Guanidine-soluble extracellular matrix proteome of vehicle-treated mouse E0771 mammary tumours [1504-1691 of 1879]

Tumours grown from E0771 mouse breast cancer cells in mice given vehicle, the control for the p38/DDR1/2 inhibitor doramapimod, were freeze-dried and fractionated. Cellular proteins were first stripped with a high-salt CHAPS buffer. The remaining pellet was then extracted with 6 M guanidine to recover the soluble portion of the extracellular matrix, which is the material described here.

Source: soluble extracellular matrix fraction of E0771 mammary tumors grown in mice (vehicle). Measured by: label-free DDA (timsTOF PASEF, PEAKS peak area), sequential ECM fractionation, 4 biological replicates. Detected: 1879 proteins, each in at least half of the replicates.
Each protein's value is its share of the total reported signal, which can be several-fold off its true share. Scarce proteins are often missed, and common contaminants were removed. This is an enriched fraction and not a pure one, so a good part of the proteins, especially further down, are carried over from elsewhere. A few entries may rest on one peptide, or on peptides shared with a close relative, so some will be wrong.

- Nudt4 Diphosphoinositol polyphosphate phosphohydrolase 2; 3.1 ppm, seen in 2 of 4
- Spcs2 Signal peptidase complex subunit 2; 3.1 ppm, seen in 2 of 4
- Sp110 Sp110 nuclear body protein; 3 ppm, seen in 2 of 4
- Champ1 Chromosome alignment-maintaining phosphoprotein 1; 3 ppm, seen in 3 of 4
- Agfg2 Arf-GAP domain and FG repeat-containing protein 2; 3 ppm, seen in 2 of 4
- Psmb10 Proteasome subunit beta type-10; 3 ppm, seen in 2 of 4
- Arhgef17 Rho guanine nucleotide exchange factor 17; 3 ppm, seen in 2 of 4
- Pold2 DNA polymerase delta subunit 2; 3 ppm, seen in 2 of 4
- Lsm5 U6 snRNA-associated Sm-like protein LSm5; 3 ppm, seen in 3 of 4
- Emb Embigin; 2.9 ppm, seen in 2 of 4
- Plxnb2 Plexin-B2; 2.9 ppm, seen in 2 of 4
- Stk38 Serine/threonine-protein kinase 38; 2.9 ppm, seen in 3 of 4
- Uchl5 Ubiquitin carboxyl-terminal hydrolase isozyme L5; 2.9 ppm, seen in 2 of 4
- Xrn2 5'-3' exoribonuclease 2; 2.9 ppm, seen in 2 of 4
- Ctsl Procathepsin L; 2.9 ppm, seen in 2 of 4
- Wdr70 WD repeat-containing protein 70; 2.9 ppm, seen in 2 of 4
- Mrps11 Small ribosomal subunit protein uS11m; 2.9 ppm, seen in 2 of 4
- Acsl4 Long-chain-fatty-acid--CoA ligase 4; 2.9 ppm, seen in 2 of 4
- Rrp8 Ribosomal RNA-processing protein 8; 2.9 ppm, seen in 2 of 4
- Kif15 Kinesin-like protein KIF15; 2.9 ppm, seen in 3 of 4
- Tm9sf2 Transmembrane 9 superfamily member 2; 2.9 ppm, seen in 2 of 4
- Kif4 Chromosome-associated kinesin KIF4; 2.9 ppm, seen in 3 of 4
- Sdhb Succinate dehydrogenase [ubiquinone] iron-sulfur subunit, mitochondrial; 2.9 ppm, seen in 2 of 4
- Bach1 Transcription regulator protein BACH1; 2.9 ppm, seen in 2 of 4
- Trim65 E3 ubiquitin-protein ligase TRIM65; 2.8 ppm, seen in 3 of 4
- Tsfm Elongation factor Ts, mitochondrial; 2.8 ppm, seen in 2 of 4
- Washc1 WASH complex subunit 1; 2.8 ppm, seen in 2 of 4
- Dcp1a mRNA-decapping enzyme 1A; 2.8 ppm, seen in 2 of 4
- Picalm Phosphatidylinositol-binding clathrin assembly protein; 2.8 ppm, seen in 3 of 4
- Acads Short-chain specific acyl-CoA dehydrogenase, mitochondrial; 2.8 ppm, seen in 2 of 4
- Macf1 Microtubule-actin cross-linking factor 1, isoforms 1/2/3/4; 2.8 ppm, seen in 2 of 4
- Jpt2 Jupiter microtubule associated homolog 2; 2.8 ppm, seen in 2 of 4
- Rock1 Rho-associated protein kinase 1; 2.8 ppm, seen in 2 of 4
- Ppp4r2 Serine/threonine-protein phosphatase 4 regulatory subunit 2; 2.7 ppm, seen in 2 of 4
- Vcpip1 Deubiquitinating protein VCPIP1; 2.7 ppm, seen in 2 of 4
- Prrc2a Protein PRRC2A; 2.7 ppm, seen in 3 of 4
- Polr2e DNA-directed RNA polymerases I, II, and III subunit RPABC1; 2.7 ppm, seen in 3 of 4
- Syne1 Nesprin-1; 2.7 ppm, seen in 2 of 4
- Esf1 ESF1 homolog; 2.7 ppm, seen in 2 of 4
- Zcchc10 Zinc finger CCHC domain-containing protein 10; 2.7 ppm, seen in 2 of 4
- Gnai2 Guanine nucleotide-binding protein G(i) subunit alpha-2; 2.7 ppm, seen in 2 of 4
- Pkn1 Serine/threonine-protein kinase N1; 2.6 ppm, seen in 3 of 4
- Nans N-acetylneuraminate-9-phosphate synthase; 2.6 ppm, seen in 3 of 4
- Usp10 Ubiquitin carboxyl-terminal hydrolase 10; 2.6 ppm, seen in 2 of 4
- Cd47 Leukocyte surface antigen CD47; 2.6 ppm, seen in 2 of 4
- Oxsr1 Serine/threonine-protein kinase OSR1; 2.6 ppm, seen in 3 of 4
- Txndc17 Thioredoxin domain-containing protein 17; 2.6 ppm, seen in 2 of 4
- Timm13 Mitochondrial import inner membrane translocase subunit Tim13; 2.6 ppm, seen in 3 of 4
- Sipa1 Signal-induced proliferation-associated protein 1; 2.6 ppm, seen in 2 of 4
- Aspn Asporin; 2.6 ppm, seen in 2 of 4
- Oxct1 Succinyl-CoA:3-ketoacid coenzyme A transferase 1, mitochondrial; 2.6 ppm, seen in 3 of 4
- Emc1 ER membrane protein complex subunit 1; 2.6 ppm, seen in 2 of 4
- mt-Co3 Cytochrome c oxidase subunit 3; 2.6 ppm, seen in 2 of 4
- Lima1 LIM domain and actin-binding protein 1; 2.6 ppm, seen in 2 of 4
- Nkiras2 NF-kappa-B inhibitor-interacting Ras-like protein 2; 2.6 ppm, seen in 3 of 4
- Cep152 Centrosomal protein of 152 kDa; 2.6 ppm, seen in 2 of 4
- Tubb2a Tubulin beta-2A chain; 2.6 ppm, seen in 3 of 4
- Snx4 Sorting nexin-4; 2.6 ppm, seen in 2 of 4
- Serpinb1a Leukocyte elastase inhibitor A; 2.5 ppm, seen in 2 of 4
- Tm9sf3 Transmembrane 9 superfamily member 3; 2.5 ppm, seen in 2 of 4
- Cpsf2 Cleavage and polyadenylation specificity factor subunit 2; 2.5 ppm, seen in 2 of 4
- Zfr Zinc finger RNA-binding protein; 2.5 ppm, seen in 3 of 4
- Sephs1 Selenide, water dikinase 1; 2.5 ppm, seen in 2 of 4
- Zmym3 Zinc finger MYM-type protein 3; 2.5 ppm, seen in 3 of 4
- Jchain Immunoglobulin J chain; 2.5 ppm, seen in 2 of 4
- Farp1 FERM, ARHGEF and pleckstrin domain-containing protein 1; 2.5 ppm, seen in 3 of 4
- Arl8a ADP-ribosylation factor-like protein 8A; 2.4 ppm, seen in 3 of 4
- Hmmr Hyaluronan mediated motility receptor; 2.4 ppm, seen in 3 of 4
- Ndufa5 NADH dehydrogenase [ubiquinone] 1 alpha subcomplex subunit 5; 2.4 ppm, seen in 2 of 4
- Cul4b Cullin-4B; 2.4 ppm, seen in 3 of 4
- Casp8 Caspase-8; 2.4 ppm, seen in 2 of 4
- Suds3 Sin3 histone deacetylase corepressor complex component SDS3; 2.4 ppm, seen in 2 of 4
- Mrpl50 Large ribosomal subunit protein mL50; 2.4 ppm, seen in 2 of 4
- Qars1 Glutamine--tRNA ligase; 2.4 ppm, seen in 3 of 4
- Got2 Aspartate aminotransferase, mitochondrial; 2.4 ppm, seen in 2 of 4
- Leo1 RNA polymerase-associated protein LEO1; 2.4 ppm, seen in 2 of 4
- Atn1 Atrophin-1; 2.4 ppm, seen in 3 of 4
- Fhod1 FH1/FH2 domain-containing protein 1; 2.4 ppm, seen in 2 of 4
- Rac2 Ras-related C3 botulinum toxin substrate 2; 2.4 ppm, seen in 3 of 4
- Cenpc Centromere protein C; 2.3 ppm, seen in 2 of 4
- Psmf1 Proteasome inhibitor PI31 subunit; 2.3 ppm, seen in 2 of 4
- Dr1 Protein Dr1; 2.3 ppm, seen in 3 of 4
- Cdh5 Cadherin-5; 2.3 ppm, seen in 2 of 4
- Rhot1 Mitochondrial Rho GTPase 1; 2.3 ppm, seen in 3 of 4
- Tjap1 Tight junction-associated protein 1; 2.3 ppm, seen in 2 of 4
- Xrcc1 DNA repair protein XRCC1; 2.3 ppm, seen in 2 of 4
- Avil Advillin; 2.3 ppm, seen in 2 of 4
- Trmt112 Multifunctional methyltransferase subunit TRM112-like protein; 2.3 ppm, seen in 2 of 4
- Bcr Breakpoint cluster region protein; 2.3 ppm, seen in 2 of 4
- Ilf3 Interleukin enhancer-binding factor 3; 2.3 ppm, seen in 2 of 4
- Thbs2 Thrombospondin-2; 2.3 ppm, seen in 2 of 4
- Dppa4 Developmental pluripotency-associated protein 4; 2.3 ppm, seen in 2 of 4
- Dhfr Dihydrofolate reductase; 2.3 ppm, seen in 3 of 4
- Ssna1 Microtubule nucleation factor SSNA1; 2.3 ppm, seen in 2 of 4
- Tecr Very-long-chain enoyl-CoA reductase; 2.3 ppm, seen in 2 of 4
- Gmds GDP-mannose 4,6 dehydratase; 2.2 ppm, seen in 2 of 4
- Tbcb Tubulin-folding cofactor B; 2.2 ppm, seen in 2 of 4
- Msi2 RNA-binding protein Musashi homolog 2; 2.2 ppm, seen in 2 of 4
- Mrpl37 Large ribosomal subunit protein mL37; 2.2 ppm, seen in 2 of 4
- Dock9 Dedicator of cytokinesis protein 9; 2.2 ppm, seen in 3 of 4
- Ogn Mimecan; 2.2 ppm, seen in 2 of 4
- Hspa12b Heat shock 70 kDa protein 12B; 2.2 ppm, seen in 2 of 4
- Uhrf1 E3 ubiquitin-protein ligase UHRF1; 2.2 ppm, seen in 2 of 4
- Brcc3 Lys-63-specific deubiquitinase BRCC36; 2.2 ppm, seen in 2 of 4
- Sub1 Activated RNA polymerase II transcriptional coactivator p15; 2.2 ppm, seen in 2 of 4
- Gse1 Genetic suppressor element 1; 2.2 ppm, seen in 3 of 4
- Jmjd6 Bifunctional arginine demethylase and lysyl-hydroxylase JMJD6; 2.2 ppm, seen in 2 of 4
- Ncf1 Neutrophil cytosol factor 1; 2.2 ppm, seen in 2 of 4
- Znf143 Zinc finger protein 143; 2.2 ppm, seen in 2 of 4
- Ppp1r8 Nuclear inhibitor of protein phosphatase 1; 2.1 ppm, seen in 3 of 4
- Copg1 Coatomer subunit gamma-1; 2.1 ppm, seen in 3 of 4
- Ythdf3 YTH domain-containing family protein 3; 2.1 ppm, seen in 2 of 4
- Ptk2b Protein-tyrosine kinase 2-beta; 2.1 ppm, seen in 2 of 4
- Timm29 Mitochondrial import inner membrane translocase subunit Tim29; 2.1 ppm, seen in 2 of 4
- Pgam5 Serine/threonine-protein phosphatase PGAM5, mitochondrial; 2.1 ppm, seen in 2 of 4
- Rprd1b Regulation of nuclear pre-mRNA domain-containing protein 1B; 2.1 ppm, seen in 2 of 4
- Nefh Neurofilament heavy polypeptide; 2.1 ppm, seen in 2 of 4
- Alyref THO complex subunit 4; 2.1 ppm, seen in 2 of 4
- Mtrex Exosome RNA helicase MTR4; 2 ppm, seen in 2 of 4
- P3h1 Prolyl 3-hydroxylase 1; 2 ppm, seen in 2 of 4
- Knstrn Small kinetochore-associated protein; 2 ppm, seen in 2 of 4
- Copb1 Coatomer subunit beta; 2 ppm, seen in 2 of 4
- Ddi2 Protein DDI1 homolog 2; 2 ppm, seen in 2 of 4
- Atg3 Ubiquitin-like-conjugating enzyme ATG3; 2 ppm, seen in 3 of 4
- Mib1 E3 ubiquitin-protein ligase MIB1; 2 ppm, seen in 2 of 4
- Nup107 Nuclear pore complex protein Nup107; 2 ppm, seen in 2 of 4
- Mrpl41 Large ribosomal subunit protein mL41; 2 ppm, seen in 3 of 4
- Snapin SNARE-associated protein Snapin; 2 ppm, seen in 2 of 4
- Micu2 Calcium uptake protein 2, mitochondrial; 2 ppm, seen in 2 of 4
- Psmd14 26S proteasome non-ATPase regulatory subunit 14; 1.9 ppm, seen in 2 of 4
- Npc1 NPC intracellular cholesterol transporter 1; 1.9 ppm, seen in 2 of 4
- Gfm1 Elongation factor G, mitochondrial; 1.9 ppm, seen in 2 of 4
- Anpep Aminopeptidase N; 1.9 ppm, seen in 2 of 4
- Parp10 Protein mono-ADP-ribosyltransferase PARP10; 1.9 ppm, seen in 2 of 4
- Nasp Nuclear autoantigenic sperm protein; 1.9 ppm, seen in 2 of 4
- Klc2 Kinesin light chain 2; 1.9 ppm, seen in 2 of 4
- Plek Pleckstrin; 1.9 ppm, seen in 2 of 4
- IntS13 Integrator complex subunit 13; 1.9 ppm, seen in 2 of 4
- Syk Tyrosine-protein kinase SYK; 1.9 ppm, seen in 2 of 4
- Bcl10 B-cell lymphoma/leukemia 10; 1.9 ppm, seen in 3 of 4
- Eif2s3x Eukaryotic translation initiation factor 2 subunit 3, X-linked; 1.9 ppm, seen in 2 of 4
- Cpne3 Copine-3; 1.9 ppm, seen in 3 of 4
- Akt1s1 Proline-rich AKT1 substrate 1; 1.9 ppm, seen in 3 of 4
- Cds2 Phosphatidate cytidylyltransferase 2; 1.9 ppm, seen in 2 of 4
- Wdr26 WD repeat-containing protein 26; 1.9 ppm, seen in 2 of 4
- Znf622 Cytoplasmic 60S subunit biogenesis factor ZNF622; 1.8 ppm, seen in 2 of 4
- Pak2 Serine/threonine-protein kinase PAK 2; 1.8 ppm, seen in 2 of 4
- Ppp1r21 Protein phosphatase 1 regulatory subunit 21; 1.8 ppm, seen in 2 of 4
- Rufy1 RUN and FYVE domain-containing protein 1; 1.8 ppm, seen in 2 of 4
- Rhog Rho-related GTP-binding protein RhoG; 1.8 ppm, seen in 2 of 4
- Pdcd11 Protein RRP5 homolog; 1.8 ppm, seen in 3 of 4
- Pkn2 Serine/threonine-protein kinase N2; 1.8 ppm, seen in 2 of 4
- Ivd Isovaleryl-CoA dehydrogenase, mitochondrial; 1.8 ppm, seen in 2 of 4
- Degs1 Sphingolipid delta(4)-desaturase DES1; 1.8 ppm, seen in 2 of 4
- Trip6 Thyroid receptor-interacting protein 6; 1.8 ppm, seen in 2 of 4
- Cwc22 Pre-mRNA-splicing factor CWC22 homolog; 1.7 ppm, seen in 2 of 4
- Taok1 Serine/threonine-protein kinase TAO1; 1.7 ppm, seen in 2 of 4
- Metap2 Methionine aminopeptidase 2; 1.7 ppm, seen in 2 of 4
- Shc1 SHC-transforming protein 1; 1.7 ppm, seen in 2 of 4
- Esyt2 Extended synaptotagmin-2; 1.7 ppm, seen in 2 of 4
- Zfa Zinc finger autosomal protein; 1.7 ppm, seen in 3 of 4
- Znf638 Zinc finger protein 638; 1.7 ppm, seen in 3 of 4
- Ostc Oligosaccharyltransferase complex subunit OSTC; 1.7 ppm, seen in 2 of 4
- Pcnp PEST proteolytic signal-containing nuclear protein; 1.7 ppm, seen in 3 of 4
- Ndufv3 NADH dehydrogenase [ubiquinone] flavoprotein 3, mitochondrial; 1.7 ppm, seen in 2 of 4
- Ifi205a Interferon-activable protein 205-A; 1.6 ppm, seen in 2 of 4
- Mrpl44 Large ribosomal subunit protein mL44; 1.6 ppm, seen in 2 of 4
- Zbp1 Z-DNA-binding protein 1; 1.6 ppm, seen in 2 of 4
- Mrps5 Small ribosomal subunit protein uS5m; 1.6 ppm, seen in 2 of 4
- Sacm1l Phosphatidylinositol-3-phosphatase SAC1; 1.6 ppm, seen in 2 of 4
- Ahdc1 Transcription factor Gibbin; 1.6 ppm, seen in 2 of 4
- Zc3h14 Zinc finger CCCH domain-containing protein 14; 1.6 ppm, seen in 3 of 4
- Scaf1 Splicing factor, arginine/serine-rich 19; 1.6 ppm, seen in 2 of 4
- Noc2l Nucleolar complex protein 2 homolog; 1.6 ppm, seen in 2 of 4
- Cers2 Ceramide synthase 2; 1.6 ppm, seen in 2 of 4
- Mtarc2 Mitochondrial amidoxime reducing component 2; 1.5 ppm, seen in 2 of 4
- Dusp3 Dual specificity protein phosphatase 3; 1.5 ppm, seen in 2 of 4
- Col11a2 Collagen alpha-2(XI) chain; 1.5 ppm, seen in 2 of 4
- Arhgap31 Rho GTPase-activating protein 31; 1.5 ppm, seen in 2 of 4
- Specc1l Cytospin-A; 1.5 ppm, seen in 2 of 4
- Birc6 Dual E2 ubiquitin-conjugating enzyme/E3 ubiquitin-protein ligase BIRC6; 1.5 ppm, seen in 3 of 4
- Hdgfl2 Hepatoma-derived growth factor-related protein 2; 1.5 ppm, seen in 2 of 4
- Huwe1 E3 ubiquitin-protein ligase HUWE1; 1.5 ppm, seen in 2 of 4
- Msr1 Macrophage scavenger receptor types I and II; 1.5 ppm, seen in 2 of 4
- Asns Asparagine synthetase [glutamine-hydrolyzing]; 1.5 ppm, seen in 2 of 4
- Cc2d1b Coiled-coil and C2 domain-containing protein 1B; 1.5 ppm, seen in 2 of 4
- Znf740 Zinc finger protein 740; 1.5 ppm, seen in 2 of 4
- Pafah1b1 Platelet-activating factor acetylhydrolase IB subunit beta; 1.5 ppm, seen in 2 of 4